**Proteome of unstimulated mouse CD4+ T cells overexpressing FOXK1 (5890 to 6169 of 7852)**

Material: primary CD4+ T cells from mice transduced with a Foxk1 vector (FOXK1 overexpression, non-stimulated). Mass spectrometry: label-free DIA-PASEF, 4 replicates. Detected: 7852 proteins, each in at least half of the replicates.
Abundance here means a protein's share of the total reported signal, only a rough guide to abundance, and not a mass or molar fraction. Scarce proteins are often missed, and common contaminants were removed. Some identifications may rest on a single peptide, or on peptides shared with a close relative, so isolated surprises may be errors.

rank	gene	description	amount (ppm)	detected_in
5890	Gpbp1	Vasculin	12	4/4
5891	Dhx34	DEAH (Asp-Glu-Ala-His) box polypeptide 34	12	4/4
5892	Whr1	Winged helix repair factor 1	12	4/4
5893	Zcchc7	Zinc finger CCHC domain-containing protein 7	12	4/4
5894	Taf8	Transcription initiation factor TFIID subunit 8	12	4/4
5895	Rpain	RPA-interacting protein	12	3/4
5896	Qsox1	Sulfhydryl oxidase 1	12	4/4
5897	Bnip3l	BCL2/adenovirus E1B 19 kDa protein-interacting protein 3-like	12	4/4
5898	Cmtm6	CKLF-like MARVEL transmembrane domain-containing protein 6	12	4/4
5899	Hint3	Adenosine 5'-monophosphoramidase HINT3	12	4/4
5900	Fam118b	Protein FAM118B	12	4/4
5901	Gsdma	Gasdermin-A	12	3/4
5902	Rpp40	Ribonuclease P protein subunit p40	12	4/4
5903	Abcc4	ATP-binding cassette sub-family C member 4	12	4/4
5904	mt-Co3	Cytochrome c oxidase subunit 3	12	4/4
5905	Lsm14b	Protein LSM14 homolog B	12	4/4
5906	Pptc7	Protein phosphatase PTC7 homolog	12	4/4
5907	Vps41	Vacuolar protein sorting-associated protein 41 homolog	12	4/4
5908	Ptdss2	Phosphatidylserine synthase 2	12	4/4
5909	Sap30l	Histone deacetylase complex subunit SAP30L	12	4/4
5910	Pla2g15	Lysosomal phospholipase A and acyltransferase	12	4/4
5911	Wdtc1	WD and tetratricopeptide repeats protein 1	12	4/4
5912	Ssh2	Protein phosphatase Slingshot homolog 2	12	4/4
5913	Sft2d3	Vesicle transport protein SFT2C	12	4/4
5914	Nopchap1	NOP protein chaperone 1	12	4/4
5915	Znf451	E3 SUMO-protein ligase ZNF451	11	4/4
5916	Ticrr	Treslin	11	4/4
5917	Dpp7	Dipeptidyl peptidase 2	11	4/4
5918	Dpy19l3	Protein C-mannosyl-transferase DPY19L3	11	4/4
5919	Ears2	Nondiscriminating glutamyl-tRNA synthetase EARS2, mitochondrial	11	4/4
5920	Tgfbr1	TGF-beta receptor type-1	11	4/4
5921	Exd2	Exonuclease 3'-5' domain-containing protein 2	11	4/4
5922	Med26	Mediator of RNA polymerase II transcription subunit 26	11	4/4
5923	Msrb2	Methionine-R-sulfoxide reductase B2, mitochondrial	11	4/4
5924	Baiap2	BAR/IMD domain-containing adapter protein 2	11	4/4
5925	Kmt5c	Histone-lysine N-methyltransferase KMT5C	11	4/4
5926	Hps6	BLOC-2 complex member HPS6	11	4/4
5927	Ifrd1	Interferon-related developmental regulator 1	11	4/4
5928	Ccsap	Centriole, cilia and spindle-associated protein	11	4/4
5929	Obi1	ORC ubiquitin ligase 1	11	4/4
5930	Arhgap26	Rho GTPase-activating protein 26	11	4/4
5931	Ltb	Lymphotoxin-beta	11	4/4
5932	Zfp41	Zinc finger protein 41	11	4/4
5933	Tubgcp6	Gamma-tubulin complex component 6	11	4/4
5934	Tmem208	Transmembrane protein 208	11	4/4
5935	Pdia5	Protein disulfide-isomerase A5	11	4/4
5936	Pias4	E3 SUMO-protein ligase PIAS4	11	4/4
5937	Mt-Cyb	Cytochrome b	11	3/4
5938	Rnf181	E3 ubiquitin-protein ligase RNF181	11	4/4
5939	Acsl1	Long-chain-fatty-acid--CoA ligase 1	11	4/4
5940	Hrob	Homologous recombination OB-fold protein	11	4/4
5941	Nadsyn1	Glutamine-dependent NAD(+) synthetase	11	4/4
5942	L3mbtl2	Lethal(3)malignant brain tumor-like protein 2	11	4/4
5943	Suv39h2	Histone-lysine N-methyltransferase	11	4/4
5944	Eef1a2	Elongation factor 1-alpha 2	11	4/4
5945	Paxx	Protein PAXX	11	4/4
5946	Yeats2	YEATS domain-containing protein 2	11	4/4
5947	Clk2	Dual specificity protein kinase CLK2	11	4/4
5948	Klf3	Krueppel-like factor 3	11	4/4
5949	Yars	Tyrosine--tRNA ligase	11	4/4
5950	Diaph2	Protein diaphanous homolog 2	11	4/4
5951	Zkscan1	Zinc finger protein with KRAB and SCAN domains 1	11	4/4
5952	Ppp1r14b	Protein phosphatase 1 regulatory subunit 14B	11	4/4
5953	Znf280d	Zinc finger protein 280D	11	4/4
5954	Ddx11	ATP-dependent DNA helicase DDX11	11	4/4
5955	Slc25a32	Solute carrier family 25 member 32	11	4/4
5956	Mtmr14	Phosphatidylinositol-3,5-bisphosphate 3-phosphatase MTMR14	11	4/4
5957	Ahdc1	Transcription factor Gibbin	11	4/4
5958	Rpusd3	Mitochondrial mRNA pseudouridine synthase Rpusd3	11	4/4
5959	Gtf3a	Transcription factor IIIA	11	4/4
5960	Paqr4	Progestin and adipoQ receptor family member 4	11	2/4
5961	Mcur1	Mitochondrial calcium uniporter regulator 1	11	4/4
5962	Tor3a	Torsin-3A	11	4/4
5963	Tinf2	TERF1-interacting nuclear factor 2	11	4/4
5964	Nhlrc3	NHL repeat-containing protein 3	11	4/4
5965	Espl1	Separin	11	4/4
5966	Mllt6	Myeloid/lymphoid or mixed-lineage leukemia	11	4/4
5967	Dhx57	Putative ATP-dependent RNA helicase DHX57	11	4/4
5968	Knl1	Outer kinetochore KNL1 complex subunit KNL1	11	4/4
5969	Sh2b1	SH2B adapter protein 1	11	4/4
5970	Mtfr2	Mitochondrial fission regulator 2	11	4/4
5971	Wdr62	WD repeat-containing protein 62	11	4/4
5972	Ppm1d	Protein phosphatase 1D	11	4/4
5973	Prdm10	PR domain zinc finger protein 10	11	4/4
5974	Il4r	Interleukin-4 receptor subunit alpha	11	4/4
5975	Arl14ep	ARL14 effector protein	11	4/4
5976	Amy2a5/Amy1	Pancreatic alpha-amylase 2a5	11	4/4
5977	Yipf6	Protein YIPF6	11	4/4
5978	Hook2	Protein Hook homolog 2	11	4/4
5979	Zfp217	Zinc finger protein 217	11	4/4
5980	Tubgcp5	Gamma-tubulin complex component 5	11	4/4
5981	Cldnd1	Claudin domain-containing protein 1	11	4/4
5982	Sqor	Sulfide:quinone oxidoreductase, mitochondrial	11	4/4
5983	Blm	RecQ-like DNA helicase BLM	11	4/4
5984	Zdhhc18	Palmitoyltransferase ZDHHC18	11	4/4
5985	Dusp5	Dual specificity protein phosphatase	11	4/4
5986	Mcee	Methylmalonyl-CoA epimerase, mitochondrial	11	4/4
5987	Hivep2	Transcription factor HIVEP2	11	4/4
5988	Cep120	Centrosomal protein of 120 kDa	11	4/4
5989	Tmem223	Transmembrane protein 223	11	4/4
5990	Esco1	N-acetyltransferase ESCO1	11	4/4
5991	Ubiad1	UbiA prenyltransferase domain-containing protein 1	11	4/4
5992	Pik3ip1	Phosphoinositide-3-kinase-interacting protein 1	11	4/4
5993	Trmt44	Probable tRNA (uracil-O(2)-)-methyltransferase	11	4/4
5994	Cry1	Cryptochrome-1	11	4/4
5995	Scin	Scinderin	11	4/4
5996	Tmem179b	Transmembrane protein 179B	11	4/4
5997	Kctd18	Potassium channel tetramerisation domain containing 18	11	4/4
5998	Btd	Biotinidase	11	4/4
5999	Nmnat3	Nicotinamide/nicotinic acid mononucleotide adenylyltransferase 3	11	4/4
6000	Agpat4	1-acyl-sn-glycerol-3-phosphate acyltransferase delta	11	4/4
6001	Cdkn2aipnl	CDKN2AIP N-terminal-like protein	11	4/4
6002	Rad54l	DNA repair and recombination protein RAD54-like	11	4/4
6003	Tubb1	Tubulin beta-1 chain	11	4/4
6004	Tfb2m	Dimethyladenosine transferase 2, mitochondrial	11	4/4
6005	Timm8b	Mitochondrial import inner membrane translocase subunit Tim8 B	11	4/4
6006	Mtr	Methionine synthase	11	4/4
6007	Lpcat4	Lysophospholipid acyltransferase LPCAT4	11	4/4
6008	Sec24d	Sec24 related gene family, member D (S. cerevisiae)	11	4/4
6009	Akap11	A kinase (PRKA) anchor protein 11	11	4/4
6010	Taf1d	TATA box-binding protein-associated factor RNA polymerase I subunit D	11	4/4
6011	Gfi1	Zinc finger protein Gfi-1	11	4/4
6012	Phf21a	PHD finger protein 21A	11	4/4
6013	Mfn1	Mitofusin-1	11	4/4
6014	Hemk2	Methyltransferase HEMK2	11	4/4
6015	Cebpzos	Protein CEBPZOS	11	3/4
6016	Jmjd1c	Probable JmjC domain-containing histone demethylation protein 2C	11	4/4
6017	Tmem258	Dolichyl-diphosphooligosaccharide--protein glycosyltransferase subunit TMEM258	11	4/4
6018	Col6a3	Collagen, type VI, alpha 3	11	4/4
6019	Il21r	Interleukin-21 receptor	11	4/4
6020	Trav9-1	T cell receptor alpha variable 9-1	11	4/4
6021	Ssh1	Protein phosphatase Slingshot homolog 1	11	4/4
6022	Cenpk	Centromere protein K	11	4/4
6023	Idua	Alpha-L-iduronidase	11	4/4
6024	Kdm1b	Lysine-specific histone demethylase 1B	11	4/4
6025	Creg1	Protein CREG1	11	4/4
6026	Gatad1	GATA zinc finger domain-containing protein 1	11	4/4
6027	Cbx6	Chromobox protein homolog 6	11	4/4
6028	Tmem94	Transmembrane protein 94	11	4/4
6029	Senp6	Sentrin-specific protease 6	11	4/4
6030	Spryd7	SPRY domain-containing protein 7	11	4/4
6031	Eppk1	Epiplakin	11	3/4
6032	Rad51c	DNA repair protein RAD51 homolog 3	11	4/4
6033	Txndc15	Thioredoxin domain-containing protein 15	11	4/4
6034	Gstt1	Glutathione S-transferase theta-1	11	4/4
6035	Ino80e	INO80 complex subunit E	11	4/4
6036	Otud5	OTU domain-containing protein 5	11	4/4
6037	Trim27	Zinc finger protein RFP	11	4/4
6038	Dusp12	Dual specificity protein phosphatase 12	11	4/4
6039	Wdr20	WD repeat domain 20	11	4/4
6040	Clk1	Dual specificity protein kinase CLK1	11	4/4
6041	Rtn4ip1	NAD(P)H oxidoreductase RTN4IP1, mitochondrial	11	4/4
6042	Nt5dc3	5'-nucleotidase domain-containing protein 3	11	4/4
6043	Itfg1	T-cell immunomodulatory protein	11	4/4
6044	Alkbh8	tRNA (carboxymethyluridine(34)-5-O)-methyltransferase ALKBH8	11	4/4
6045	Mplkip	M-phase-specific PLK1-interacting protein	11	4/4
6046	Slc30a6	Zinc transporter 6	11	4/4
6047	Slain1	SLAIN motif-containing protein 1	11	4/4
6048	Lag3	Lymphocyte activation gene 3 protein	11	4/4
6049	Irf5	Interferon regulatory factor 5	11	4/4
6050	Vgll4	Transcription cofactor vestigial-like protein 4	11	4/4
6051	Zmat3	Zinc finger matrin-type protein 3	11	4/4
6052	Gpat3	Glycerol-3-phosphate acyltransferase 3	11	4/4
6053	Mon1a	Vacuolar fusion protein MON1 homolog A	11	4/4
6054	Nmnat1	Nicotinamide/nicotinic acid mononucleotide adenylyltransferase 1	11	4/4
6055	Pyroxd1	Pyridine nucleotide-disulfide oxidoreductase domain-containing protein 1	11	4/4
6056	Prkci	Protein kinase C iota type	11	4/4
6057	Crbn	Protein cereblon	11	4/4
6058	Hps5	BLOC-2 complex member HPS5	11	4/4
6059	Wdr7	WD repeat-containing protein 7	11	4/4
6060	Hectd4	HECT domain E3 ubiquitin protein ligase 4	11	4/4
6061	Mapkap1	Target of rapamycin complex 2 subunit MAPKAP1	11	4/4
6062	Crlf2	Cytokine receptor-like factor 2	11	4/4
6063	Haus7	HAUS augmin-like complex subunit 7	11	4/4
6064	Clcn7	H(+)/Cl(-) exchange transporter 7	11	4/4
6065	Fam3a	Protein FAM3A	11	4/4
6066	Ect2	Protein ECT2	11	4/4
6067	Stx16	Syntaxin-16	11	4/4
6068	Ndufaf6	NADH dehydrogenase (ubiquinone) complex I, assembly factor 6	11	4/4
6069	Mettl7a1	Methyltransferase like 7A1	10	4/4
6070	Arhgap12	Rho GTPase activating protein 12	10	4/4
6071	Gid8	Glucose-induced degradation protein 8 homolog	10	4/4
6072	Hax1	HCLS1-associated protein X-1	10	4/4
6073	Cobll1	Cobl-like 1	10	4/4
6074	Nucb2	Nucleobindin-2	10	4/4
6075	Glt8d1	Glycosyltransferase 8 domain-containing protein 1	10	4/4
6076	Cemip2	Cell surface hyaluronidase	10	4/4
6077	Slc25a16	Solute carrier family 25 member 16	10	4/4
6078	Xpc	DNA repair protein complementing XP-C cells homolog	10	4/4
6079	Epc1	Enhancer of polycomb homolog 1	10	4/4
6080	Pknox1	Homeobox protein PKNOX1	10	4/4
6081	Gna11	Guanine nucleotide-binding protein subunit alpha-11	10	4/4
6082	Zc3h8	Zinc finger CCCH domain-containing protein 8	10	4/4
6083	Zmym1	Zinc finger, MYM domain containing 1	10	4/4
6084	Ddx28	Probable ATP-dependent RNA helicase DDX28	10	4/4
6085	Fbxo4	F-box only protein 4	10	4/4
6086	Leprotl1	Leptin receptor overlapping transcript-like 1	10	4/4
6087	Afg2b	ATPase family gene 2 protein homolog B	10	4/4
6088	Zdhhc21	Palmitoyltransferase ZDHHC21	10	4/4
6089	Fam104a	Family with sequence similarity 104, member A	10	3/4
6090	Zc3h10	Zinc finger CCCH domain-containing protein 10	10	4/4
6091	Cdk5rap1	Mitochondrial tRNA methylthiotransferase CDK5RAP1	10	4/4
6092	Gnaq	Guanine nucleotide-binding protein G(q) subunit alpha	10	4/4
6093	Larp1b	La ribonucleoprotein domain family, member 1B	10	4/4
6094	Itgb3bp	Centromere protein R	10	4/4
6095	Cradd	Death domain-containing protein CRADD	10	4/4
6096	Scamp1	Secretory carrier-associated membrane protein 1	10	4/4
6097	Srebf2	Sterol regulatory element-binding protein 2	10	4/4
6098	Lpgat1	Acyl-CoA:lysophosphatidylglycerol acyltransferase 1	10	4/4
6099	Yipf1	Protein YIPF1	10	4/4
6100	Arxes1/Arxes2	Adipocyte-related X-chromosome expressed sequence 1	10	3/4
6101	Chchd1	Small ribosomal subunit protein mS37	10	4/4
6102	Ap4m1	AP-4 complex subunit mu-1	10	4/4
6103	Camk1d	Calcium/calmodulin-dependent protein kinase type 1D	10	4/4
6104	Adarb1	Double-stranded RNA-specific editase 1	10	4/4
6105	Thumpd2	U6 snRNA (guanine-N(2))-methyltransferase THUMPD2	10	4/4
6106	Mllt10	Protein AF-10	10	4/4
6107	Zftraf1	Zinc finger TRAF-type-containing protein 1	10	4/4
6108	Tyw5	tRNA wybutosine-synthesizing protein 5	10	4/4
6109	Rnf113a1	Ring finger protein 113A1	10	4/4
6110	Slc38a10	Solute carrier family 38 member 10	10	4/4
6111	Rab23	RAB23, member RAS oncogene family	10	4/4
6112	Abcd4	ATP-binding cassette, sub-family D (ALD), member 4	10	4/4
6113	Nin	Ninein	10	4/4
6114	Gpsm3	G-protein-signaling modulator 3	10	4/4
6115	Golim4	Golgi integral membrane protein 4	10	4/4
6116	Pxmp4	Peroxisomal membrane protein 4	10	4/4
6117	Nek6	Serine/threonine-protein kinase Nek6	10	4/4
6118	Cep152	Centrosomal protein of 152 kDa	10	4/4
6119	Cst3	Cystatin-C	10	4/4
6120	Pnrc1	Proline-rich nuclear receptor coactivator 1	10	4/4
6121	Tmem65	Transmembrane protein 65	10	4/4
6122	Dvl3	Segment polarity protein dishevelled homolog DVL-3	10	4/4
6123	Cenpf	Centromere protein F	10	4/4
6124	Pcgf1	Polycomb group RING finger protein 1	10	4/4
6125	Ybey	Endoribonuclease YbeY	10	4/4
6126	Phc3	Polyhomeotic 3	10	4/4
6127	Ccp110	Centriolar coiled-coil protein of 110 kDa	10	4/4
6128	Sdcbp2	Syntenin-2	10	4/4
6129	Phyh	Phytanoyl-CoA dioxygenase, peroxisomal	10	4/4
6130	Pstk	L-seryl-tRNA(Sec) kinase	10	4/4
6131	Trim35	E3 ubiquitin-protein ligase TRIM35	10	4/4
6132	Znhit2	Zinc finger HIT domain-containing protein 2	10	4/4
6133	B3galt6	Beta-1,3-galactosyltransferase 6	10	4/4
6134	Kcnn4	Intermediate conductance calcium-activated potassium channel protein 4	10	4/4
6135	Rlf	Rearranged L-myc fusion sequence	10	4/4
6136	R3hdm4	R3H domain-containing protein 4	10	3/4
6137	Traf3	TNF receptor-associated factor 3	10	4/4
6138	Arid5a	AT-rich interactive domain-containing protein 5A	10	4/4
6139	Zscan21	Zinc finger and SCAN domain-containing protein 21	10	4/4
6140	Cdk10	Cyclin-dependent kinase 10	10	4/4
6141	Thtpa	Thiamine-triphosphatase	10	4/4
6142	Q5XFZ0	UPF0711 protein C18orf21 homolog	10	4/4
6143	Efemp1	EGF-containing fibulin-like extracellular matrix protein 1	10	4/4
6144	Chchd7	Coiled-coil-helix-coiled-coil-helix domain-containing protein 7	10	4/4
6145	Agl	Glycogen debranching enzyme	10	4/4
6146	Ferry3	FERRY endosomal RAB5 effector complex subunit 3	10	4/4
6147	Fam120c	Constitutive coactivator of PPAR-gamma-like protein 2	10	4/4
6148	Polr3k	DNA-directed RNA polymerase III subunit RPC10	10	4/4
6149	Zcchc4	rRNA N(6)-adenosine-methyltransferase ZCCHC4	10	4/4
6150	Nlrc3	Protein NLRC3	10	4/4
6151	Slc35f6	Solute carrier family 35 member F6	10	4/4
6152	Pex12	Peroxisome assembly protein 12	10	4/4
6153	Ptprs	Receptor-type tyrosine-protein phosphatase S	10	4/4
6154	Ttc32	Tetratricopeptide repeat protein 32	10	4/4
6155	Rnf5	E3 ubiquitin-protein ligase RNF5	10	4/4
6156	Psen2	Presenilin-2	10	4/4
6157	Shkbp1	SH3KBP1-binding protein 1	10	4/4
6158	Mief1	Mitochondrial dynamics protein MID51	10	4/4
6159	Tomm40l	Mitochondrial import receptor subunit TOM40B	10	4/4
6160	Acsl6	Long-chain-fatty-acid--CoA ligase 6	10	4/4
6161	Atrip	ATR-interacting protein	10	4/4
6162	Tatdn2	TatD DNase domain containing 2	10	4/4
6163	Fignl1	Fidgetin-like protein 1	10	4/4
6164	Rfx7	DNA-binding protein RFX7	10	4/4
6165	Unc93b1	Protein unc-93 homolog B1	10	4/4
6166	Ubxn6	UBX domain-containing protein 6	10	4/4
6167	Ppp2r3c	Serine/threonine-protein phosphatase 2A regulatory subunit B'' subunit gamma	10	4/4
6168	Fam193a	Family with sequence homology 193, member A	10	4/4
6169	C1qtnf3	Complement C1q tumor necrosis factor-related protein 3	10	2/4